**Proteome of isolated nuclei from budding yeast (Saccharomyces cerevisiae) grown in rich medium [1-274 of 3297]**

Nuclei were prepared from budding yeast cells grown in rich YPD medium: cell walls were digested with zymolyase, and nuclei were pelleted from a Ficoll buffer. These cells were the mock-treated controls, without hydroxyurea, in a screen for nuclear phosphorylation that depends on the Dbf4-dependent kinase (DDK). DDK is the S-phase kinase that phosphorylates the MCM replicative helicase to start DNA replication.

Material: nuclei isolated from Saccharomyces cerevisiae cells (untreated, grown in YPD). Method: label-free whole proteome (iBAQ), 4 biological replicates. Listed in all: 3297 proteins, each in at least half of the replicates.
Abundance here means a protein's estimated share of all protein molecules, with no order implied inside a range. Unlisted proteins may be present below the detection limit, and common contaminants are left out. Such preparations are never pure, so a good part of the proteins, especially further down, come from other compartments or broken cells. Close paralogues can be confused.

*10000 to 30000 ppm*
ENO2; FBA1; HHF1; HHT1; HTA2/HTA1; HTB1; PDC1; POR1; SSB1; TDH3; TEF1; TIF1.

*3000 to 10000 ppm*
ABF2; ACT1; ADH1; ATP1; ATP2; CDC19; COF1; EFB1; EFT1; FUR1; GPM1; GPP1; HSC82; HSP10; HSP60; HYP2; ILV5; NOP56; PET9; PGK1; PMA1.
QCR2; RPL12B/RPL12A; RPL17B; RPL19B/RPL19A; RPL23B/RPL23A; RPL26B; RPL27B/RPL27A; RPL36B; RPL38; RPP0; RPP1A; RPP1B; RPP2A; RPP2B; RPS0A; RPS12; RPS17B/RPS17A; RPS18B/RPS18A; RPS19B/RPS19A; RPS20; RPS21B.
RPS27B/RPS27A; RPS28A/RPS28B; RPS5; SAM1; SAR1; SEC53; SSA2; SSC1; TMA19; TOM22; TOM40; TOM5; TOM7; YPL225W.

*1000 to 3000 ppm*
ACO1; ACS2; AHP1; APA1; ARF2; ARO4; ARO7; ASC1; ATP14; ATP15; ATP18; ATP3; ATP4; ATP5.
ATP7; BAT1; CDC33; COR1; COX13; COX4; COX6; CPR1; CYS4; DED1; ERG11; ERG2; ERG6; FPR1.
GSP1/GSP2; GUK1; HMO1; HXK2; ILV2; ILV3; KAR2; LEU1; MIC60; MIR1; MMF1; MNP1; NDE1; NHP6A.
NHP6B; NOP1; NOP58; OLA1; PAB1; PAM18; PDI1; PHB1; PHO88; PSA1; QCR7; RHO1; RIM1; RIP1.
RNR4; RPB10; RPC10; RPC40; RPL10; RPL11A; RPL13A/RPL13B; RPL14B/RPL14A; RPL15A/RPL15B; RPL18B/RPL18A; RPL1B/RPL1A; RPL20B/RPL20A; RPL21B; RPL22A.
RPL24B; RPL25; RPL28; RPL2B/RPL2A; RPL3; RPL30; RPL31B; RPL32; RPL33A; RPL35B/RPL35A; RPL4B; RPL5; RPL6B; RPL7A.
RPL8B; RPL9A; RPS10A/RPS10B; RPS11B/RPS11A; RPS13; RPS14B; RPS15; RPS16B/RPS16A; RPS1B; RPS2; RPS22B/RPS22A; RPS24B/RPS24A; RPS25A/RPS25B; RPS26A.
RPS29A; RPS29B; RPS3; RPS30B/RPS30A; RPS31/UBI4; RPS4B/RPS4A; RPS6B/RPS6A; RPS7A; RPS7B; SAC6; SAM4; SEC14; SNU13; SSE1.
SSZ1; TEF4; TIM10; TIM9; TOM70; TPI1; TRX1; TSA1; TUB2; TUF1; UBC4; VMA1; VMA2; VMA5.
YDJ1; YEF3; YHB1; YKT6; ZEO1.

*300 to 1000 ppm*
ABP1; ACO2; ADK1; AHA1; ALA1; ALD6; ATP19; BFR1; BGL2; CIS3; COX5A; COX9; CWP1; CYC1; CYT1; DPM1; ECM33; EGD2; ERV25; FSF1; GET3; GGC1; GRX5; HEM15; IDH1; IMD4; ISD11; LEU4.
LPD1; LYS21; MAE1; MBF1; MDH1; MRT4; NSR1; NUG1; PAA1; PAM16; PDB1; PFK1; PHB2; PYP1; QCR8; RPC19; RPL16B; RPL34A/RPL34B; RPL37B; RPL42B/RPL42A; RPS23B/RPS23A; RPS8B/RPS8A; RPS9B/RPS9A; RTN1; RVB1; SCP160; SHM1; SIS1.
SOD2; SRP40; SSS1; SUI1; SUP45; THR4; TIF34; TIF35; TIM23; TIM44; TOM20; TY1B-ML2/TY1B-OL; UBC13; VMA4; VMA6; YHM2; YKL033W-A; YMR226C; YRA1.

The core histones H2B, H3, H4 and H2A rank among the most abundant proteins, as expected for chromatin-rich nuclei. Glycolytic enzymes (enolase, aldolase, GAPDH), mitochondrial porin and ATP synthase, the plasma membrane ATPase PMA1 and many ribosomal proteins also rank high. This shows the preparation is a crude nuclear fraction with substantial cytoplasmic, mitochondrial and membrane carryover, not purified nuclei.